# ROHU_026354, Purine nucleoside phosphorylase, Labeo rohita

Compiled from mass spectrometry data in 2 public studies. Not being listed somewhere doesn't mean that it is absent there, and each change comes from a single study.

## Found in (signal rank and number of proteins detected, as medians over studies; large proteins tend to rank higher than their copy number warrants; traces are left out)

kidney	no. 220 of 820 (1 study)
intestine	no. 350 of 2000 (1 study)
kidney (Labeo rohita with Edwardsiella tarda)	no. 300 of 660 (1 study)